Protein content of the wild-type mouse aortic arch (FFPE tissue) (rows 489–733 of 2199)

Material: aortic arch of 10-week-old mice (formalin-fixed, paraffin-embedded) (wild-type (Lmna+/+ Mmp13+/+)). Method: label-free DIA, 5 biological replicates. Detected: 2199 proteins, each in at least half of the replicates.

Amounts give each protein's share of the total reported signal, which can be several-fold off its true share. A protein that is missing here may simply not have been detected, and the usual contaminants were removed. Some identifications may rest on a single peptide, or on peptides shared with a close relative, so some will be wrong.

gene	accession	protein_name	share (%)
Cpa3	P15089	Mast cell carboxypeptidase A	0.022
Phb1	P67778	Prohibitin 1	0.022
Acaca	Q5SWU9	Acetyl-CoA carboxylase 1	0.022
Col6a6	Q8C6K9	Collagen alpha-6(VI) chain	0.022
Hnrnpc	Q9Z204	Heterogeneous nuclear ribonucleoproteins C1/C2	0.022
Septin5	Q9Z2Q6	Septin-5	0.022
Nid1	P10493	Nidogen-1	0.022
Ncl	P09405	Nucleolin	0.022
Rpl21	O09167	Large ribosomal subunit protein eL21	0.022
Eef1d	P57776	Elongation factor 1-delta	0.022
Atp5me	Q06185	ATP synthase F(0) complex subunit e, mitochondrial	0.022
Rplp1	P47955	Large ribosomal subunit protein P1	0.022
Me1	P06801	NADP-dependent malic enzyme	0.022
Add1	Q9QYC0	Alpha-adducin	0.022
Stx12	Q9ER00	Syntaxin-12	0.022
Hspe1	Q64433	10 kDa heat shock protein, mitochondrial	0.022
Septin7	O55131	Septin-7	0.022
Tcp1	P11983	T-complex protein 1 subunit alpha	0.021
Sorbs1	Q62417	Sorbin and SH3 domain-containing protein 1	0.021
Rpl6	P47911	Large ribosomal subunit protein eL6	0.021
Sntb2	Q61235	Beta-2-syntrophin	0.021
Aldoc	P05063	Fructose-bisphosphate aldolase C	0.021
Sun2	Q8BJS4	SUN domain-containing protein 2	0.021
Cox5b	P19536	Cytochrome c oxidase subunit 5B, mitochondrial	0.021
Tns2	Q8CGB6	Tensin-2	0.021
Sh3bgrl	Q9JJU8	Adapter Sh3bgrl	0.021
Mapre1	Q61166	Microtubule-associated protein RP/EB family member 1	0.021
Hint1	P70349	Adenosine 5'-monophosphoramidase HINT1	0.021
Uqcrb	Q9D855	Cytochrome b-c1 complex subunit 7	0.021
Gpx1	P11352	Glutathione peroxidase 1	0.021
Tgfbi	P82198	Transforming growth factor-beta-induced protein ig-h3	0.021
Map1lc3b	Q9CQV6	Microtubule-associated protein 1 light chain 3 beta	0.021
Gnaq	P21279	Guanine nucleotide-binding protein G(q) subunit alpha	0.021
Carmil1	Q6EDY6	F-actin-uncapping protein LRRC16A	0.021
Rab5a	Q9CQD1	Ras-related protein Rab-5A	0.021
Nectin1	Q9JKF6	Nectin-1	0.021
Pygb	Q8CI94	Glycogen phosphorylase, brain form	0.021
Eppk1	Q8R0W0	Epiplakin	0.021
Rpl27	P61358	Large ribosomal subunit protein eL27	0.021
Synpo2l	Q8BWB1	Synaptopodin 2-like protein	0.021
Hp1bp3	Q3TEA8	Heterochromatin protein 1-binding protein 3	0.021
Tuba1a	P68369	Tubulin alpha-1A chain	0.021
Capza2	P47754	F-actin-capping protein subunit alpha-2	0.021
Prorsd1	Q9D820	Prolyl-tRNA synthetase associated domain-containing protein 1	0.021
Sdhb	Q9CQA3	Succinate dehydrogenase [ubiquinone] iron-sulfur subunit, mitochondrial	0.021
Copg2	Q9QXK3	Coatomer subunit gamma-2	0.02
Septin2	P42208	Septin-2	0.02
Pgam2	O70250	Phosphoglycerate mutase 2	0.02
Synpo	Q8CC35	Synaptopodin	0.02
Atp5mf	P56135	ATP synthase F(0) complex subunit f, mitochondrial	0.02
Gspt1	Q8R050	Eukaryotic peptide chain release factor GTP-binding subunit ERF3A	0.02
Glul	P15105	Glutamine synthetase	0.02
Ak2	Q9WTP6	Adenylate kinase 2, mitochondrial	0.02
Rpl23	P62830	Large ribosomal subunit protein uL14	0.02
Hspb6	Q5EBG6	Heat shock protein beta-6	0.02
Fbln2	P37889	Fibulin-2	0.02
Mcpt4	P21812	Mast cell protease 4	0.02
Ighg2b	P01867	Immunoglobulin heavy constant gamma 2B	0.02
Rps18	P62270	Small ribosomal subunit protein uS13	0.02
Cycs	P62897	Cytochrome c, somatic	0.02
Ndrg2	Q9QYG0	Protein NDRG2	0.02
Fgb	Q8K0E8	Fibrinogen beta chain	0.02
Eef1g	Q9D8N0	Elongation factor 1-gamma	0.02
Oxsr1	Q6P9R2	Serine/threonine-protein kinase OSR1	0.02
Mgp	P19788	Matrix Gla protein	0.02
S100a13	P97352	Protein S100-A13	0.02
Uba1	Q02053	Ubiquitin-like modifier-activating enzyme 1	0.02
Pdlim5	Q8CI51	PDZ and LIM domain protein 5	0.02
Rpl10a	P53026	Large ribosomal subunit protein uL1	0.02
Psma4	Q9R1P0	Proteasome subunit alpha type-4	0.02
Nsfl1c	Q9CZ44	NSFL1 cofactor p47	0.02
Gpd2	Q64521	Glycerol-3-phosphate dehydrogenase, mitochondrial	0.02
Lonp1	Q8CGK3	Lon protease homolog, mitochondrial	0.02
Uqcrfs1	Q9CR68	Cytochrome b-c1 complex subunit Rieske, mitochondrial	0.02
Sfpq	Q8VIJ6	Splicing factor, proline- and glutamine-rich	0.02
Capns1	O88456	Calpain small subunit 1	0.019
Canx	P35564	Calnexin	0.019
Cul3	Q9JLV5	Cullin-3	0.019
Ywhah	P68510	14-3-3 protein eta	0.019
Acan	Q61282	Aggrecan core protein	0.019
Rplp2	P99027	Large ribosomal subunit protein P2	0.019
Dsp	E9Q557	Desmoplakin	0.019
Ldhb	P16125	L-lactate dehydrogenase B chain	0.019
Cyb5b	Q9CQX2	Cytochrome b5 type B	0.019
Arf4	P61750	ADP-ribosylation factor 4	0.019
Uchl1	Q9R0P9	Ubiquitin carboxyl-terminal hydrolase isozyme L1	0.019
Lama2	Q60675	Laminin subunit alpha-2	0.019
Mvp	Q9EQK5	Major vault protein	0.019
Cpt2	P52825	Carnitine O-palmitoyltransferase 2, mitochondrial	0.019
Rpl14	Q9CR57	Large ribosomal subunit protein eL14	0.019
Endod1	Q8C522	Endonuclease domain-containing 1 protein	0.019
Psme1	P97371	Proteasome activator complex subunit 1	0.019
Esyt1	Q3U7R1	Extended synaptotagmin-1	0.019
Glg1	Q61543	Golgi apparatus protein 1	0.018
Rps23	P62267	Small ribosomal subunit protein uS12	0.018
Ddost	O54734	Dolichyl-diphosphooligosaccharide--protein glycosyltransferase 48 kDa subunit	0.018
Pfkl	P12382	ATP-dependent 6-phosphofructokinase, liver type	0.018
Aifm1	Q9Z0X1	Apoptosis-inducing factor 1, mitochondrial	0.018
Clu	Q06890	Clusterin	0.018
Ran	P62827	GTP-binding nuclear protein Ran	0.018
Mfap2	P55002	Microfibrillar-associated protein 2	0.018
Rpl24	Q8BP67	Large ribosomal subunit protein eL24	0.018
Eif5b	Q05D44	Eukaryotic translation initiation factor 5B	0.018
Psmb6	Q60692	Proteasome subunit beta type-6	0.018
Pgls	Q9CQ60	6-phosphogluconolactonase	0.018
Cct6a	P80317	T-complex protein 1 subunit zeta	0.018
Acp1	Q9D358	Low molecular weight phosphotyrosine protein phosphatase	0.018
Eif4b	Q8BGD9	Eukaryotic translation initiation factor 4B	0.018
Rps11	P62281	Small ribosomal subunit protein uS17	0.018
Prdx4	O08807	Peroxiredoxin-4	0.018
Suclg1	Q9WUM5	Succinate--CoA ligase [ADP/GDP-forming] subunit alpha, mitochondrial	0.018
Pi15	Q8BS03	Peptidase inhibitor 15	0.018
Hnrnpl	Q8R081	Heterogeneous nuclear ribonucleoprotein L	0.018
Pgam1	Q9DBJ1	Phosphoglycerate mutase 1	0.017
Coro1a	O89053	Coronin-1A	0.017
Vcan	Q62059	Versican core protein	0.017
Srsf3	P84104	Serine/arginine-rich splicing factor 3	0.017
Tmem109	Q3UBX0	Voltage-gated monoatomic cation channel TMEM109	0.017
Cand1	Q6ZQ38	Cullin-associated NEDD8-dissociated protein 1	0.017
Hyou1	Q9JKR6	Hypoxia up-regulated protein 1	0.017
Col8a1	Q00780	Collagen alpha-1(VIII) chain	0.017
Dag1	Q62165	Dystroglycan 1	0.017
Samm50	Q8BGH2	Sorting and assembly machinery component 50 homolog	0.017
Capza1	P47753	F-actin-capping protein subunit alpha-1	0.017
Rpl17	Q9CPR4	Large ribosomal subunit protein uL22	0.017
Lims1	Q99JW4	LIM and senescent cell antigen-like-containing domain protein 1	0.017
Usp39	Q3TIX9	Ubiquitin carboxyl-terminal hydrolase 39	0.017
Synm	Q70IV5	Synemin	0.017
Hint2	Q9D0S9	Adenosine 5'-monophosphoramidase HINT2	0.017
Prkcsh	O08795	Glucosidase 2 subunit beta	0.017
Eml1	Q05BC3	Echinoderm microtubule-associated protein-like 1	0.017
Q8C3W1	Q8C3W1	Uncharacterized protein C1orf198 homolog	0.017
Ywhaq	P68254	14-3-3 protein theta	0.017
Chchd3	Q9CRB9	MICOS complex subunit Mic19	0.017
Esd	Q9R0P3	S-formylglutathione hydrolase	0.017
Atp5f1c	Q91VR2	ATP synthase F(1) complex subunit gamma, mitochondrial	0.017
Plp2	Q9R1Q7	Proteolipid protein 2	0.017
Snx18	Q91ZR2	Sorting nexin-18	0.017
Pgd	Q9DCD0	6-phosphogluconate dehydrogenase, decarboxylating	0.017
Acot2	Q9QYR9	Acyl-coenzyme A thioesterase 2, mitochondrial	0.017
Cct8	P42932	T-complex protein 1 subunit theta	0.017
Ppp2r1a	Q76MZ3	Serine/threonine-protein phosphatase 2A 65 kDa regulatory subunit A alpha isoform	0.016
Cd209e	Q91ZW7	CD209 antigen-like protein E	0.016
Trabd2b	B1ATG9	Metalloprotease TIKI2	0.016
Clasrp	Q8CFC7	CLK4-associating serine/arginine rich protein	0.016
Rab7a	P51150	Ras-related protein Rab-7a	0.016
Ccdc18	Q640L5	Coiled-coil domain-containing protein 18	0.016
Rab10	P61027	Ras-related protein Rab-10	0.016
Ndufa13	Q9ERS2	NADH dehydrogenase [ubiquinone] 1 alpha subcomplex subunit 13	0.016
Ranbp1	P34022	Ran-specific GTPase-activating protein	0.016
Synpo2	Q91YE8	Synaptopodin-2	0.016
Atp5pf	P97450	ATP synthase peripheral stalk subunit F6, mitochondrial	0.016
Ppp2cb	P62715	Serine/threonine-protein phosphatase 2A catalytic subunit beta isoform	0.016
Cpne3	Q8BT60	Copine-3	0.016
Ddt	O35215	D-dopachrome decarboxylase	0.016
Ak3	Q9WTP7	GTP:AMP phosphotransferase AK3, mitochondrial	0.016
Snx3	O70492	Sorting nexin-3	0.016
Macroh2a1	Q9QZQ8	Core histone macro-H2A.1	0.016
Aldh1b1	Q9CZS1	Aldehyde dehydrogenase X, mitochondrial	0.016
Clic1	Q9Z1Q5	Chloride intracellular channel protein 1	0.016
Rnh1	Q91VI7	Ribonuclease inhibitor	0.016
Echs1	Q8BH95	Enoyl-CoA hydratase, mitochondrial	0.016
Pgm1	Q9D0F9	Phosphoglucomutase-1	0.016
Ndufs3	Q9DCT2	NADH dehydrogenase [ubiquinone] iron-sulfur protein 3, mitochondrial	0.016
Mif	P34884	Macrophage migration inhibitory factor	0.016
Huwe1	Q7TMY8	E3 ubiquitin-protein ligase HUWE1	0.016
Niban1	Q3UW53	Protein Niban 1	0.016
Plxdc2	Q9DC11	Plexin domain-containing protein 2	0.016
Psma2	P49722	Proteasome subunit alpha type-2	0.016
C5	P06684	Complement C5	0.016
Pdia4	P08003	Protein disulfide-isomerase A4	0.016
Rab5c	P35278	Ras-related protein Rab-5C	0.016
St13	Q99L47	Hsc70-interacting protein	0.016
Cpt1b	Q924X2	Carnitine O-palmitoyltransferase 1, muscle isoform	0.016
Map1b	P14873	Microtubule-associated protein 1B	0.016
Enah	Q03173	Protein enabled homolog	0.016
Rap1b	Q99JI6	Ras-related protein Rap-1b	0.016
Cdc42	P60766	Cell division control protein 42 homolog	0.016
Slc25a20	Q9Z2Z6	Mitochondrial carnitine/acylcarnitine carrier protein	0.015
Letm1	Q9Z2I0	Mitochondrial proton/calcium exchanger protein	0.015
Hnrnpa1	P49312	Heterogeneous nuclear ribonucleoprotein A1	0.015
Sumo3	Q9Z172	Small ubiquitin-related modifier 3	0.015
Atp5pd	Q9DCX2	ATP synthase peripheral stalk subunit d, mitochondrial	0.015
Sri	Q6P069	Sorcin	0.015
Plec	Q9QXS1	Plectin	0.015
Aldh4a1	Q8CHT0	Delta-1-pyrroline-5-carboxylate dehydrogenase, mitochondrial	0.015
Hdgf	P51859	Hepatoma-derived growth factor	0.015
Mustn1	Q99JI1	Musculoskeletal embryonic nuclear protein 1	0.015
Tardbp	Q921F2	TAR DNA-binding protein 43	0.015
Sub1	P11031	Activated RNA polymerase II transcriptional coactivator p15	0.015
Dynll1	P63168	Dynein light chain 1, cytoplasmic	0.015
Hsd17b10	O08756	3-hydroxyacyl-CoA dehydrogenase type-2	0.015
Pcbp1	P60335	Poly(rC)-binding protein 1	0.015
Copa	Q8CIE6	Coatomer subunit alpha	0.015
Syne1	Q6ZWR6	Nesprin-1	0.015
Ap2a1	P17426	AP-2 complex subunit alpha-1	0.015
Sh3bgrl3	Q91VW3	SH3 domain-binding glutamic acid-rich-like protein 3	0.015
Eef1b	O70251	Elongation factor 1-beta	0.015
Anp32a	O35381	Acidic leucine-rich nuclear phosphoprotein 32 family member A	0.015
Myh14	Q6URW6	Myosin-14	0.015
Nedd4	P46935	E3 ubiquitin-protein ligase NEDD4	0.015
Tollip	Q9QZ06	Toll-interacting protein	0.015
Ivd	Q9JHI5	Isovaleryl-CoA dehydrogenase, mitochondrial	0.015
Phb2	O35129	Prohibitin-2	0.015
Rpl30	P62889	Large ribosomal subunit protein eL30	0.015
Pdlim4	P70271	PDZ and LIM domain protein 4	0.015
Psma3	O70435	Proteasome subunit alpha type-3	0.015
Dync1h1	Q9JHU4	Cytoplasmic dynein 1 heavy chain 1	0.015
Cct7	P80313	T-complex protein 1 subunit eta	0.015
Rplp0	P14869	Large ribosomal subunit protein uL10	0.015
Adk	P55264	Adenosine kinase	0.015
Cct3	P80318	T-complex protein 1 subunit gamma	0.015
Khsrp	Q3U0V1	Far upstream element-binding protein 2	0.014
Arpc5	Q9CPW4	Actin-related protein 2/3 complex subunit 5	0.014
Pabpc1	P29341	Polyadenylate-binding protein 1	0.014
Mtch2	Q791V5	Mitochondrial carrier homolog 2	0.014
Cnga2	Q62398	Cyclic nucleotide-gated channel alpha-2	0.014
Gucy1a1	Q9ERL9	Guanylate cyclase soluble subunit alpha-1	0.014
Myo1e	E9Q634	Unconventional myosin-Ie	0.014
Cox7a2	P48771	Cytochrome c oxidase subunit 7A2, mitochondrial	0.014
Tex9	Q9D845	Testis-expressed protein 9	0.014
Pdcd6ip	Q9WU78	Programmed cell death 6-interacting protein	0.014
Rbp1	Q00915	Retinol-binding protein 1	0.014
Dars1	Q922B2	Aspartate--tRNA ligase, cytoplasmic	0.014
Irag1	Q9WUX5	Inositol 1,4,5-triphosphate receptor associated 1	0.014
Cd9	P40240	CD9 antigen	0.014
Snrpd3	P62320	Small nuclear ribonucleoprotein Sm D3	0.014
Adh5	P28474	Alcohol dehydrogenase class-3	0.014
Hip1	Q8VD75	Huntingtin-interacting protein 1	0.014
Afg3l2	Q8JZQ2	Mitochondrial inner membrane m-AAA protease component AFG3L2	0.014
Dst	Q91ZU6	Dystonin	0.014
Igfbp7	Q61581	Insulin-like growth factor-binding protein 7	0.014
Purb	O35295	Transcriptional regulator protein Pur-beta	0.014
Rpl11	Q9CXW4	Large ribosomal subunit protein uL5	0.014
Tes	P47226	Testin	0.014
Sqstm1	Q64337	Sequestosome-1	0.014
Acads	Q07417	Short-chain specific acyl-CoA dehydrogenase, mitochondrial	0.014
Usp5	P56399	Ubiquitin carboxyl-terminal hydrolase 5	0.014
Atl3	Q91YH5	Atlastin-3	0.014
Nid2	O88322	Nidogen-2	0.014
Mapk1	P63085	Mitogen-activated protein kinase 1	0.014
Hnrnpab	Q99020	Heterogeneous nuclear ribonucleoprotein A/B	0.013
Ganab	Q8BHN3	Neutral alpha-glucosidase AB	0.013
Hk1	P17710	Hexokinase-1	0.013
Ttr	P07309	Transthyretin	0.013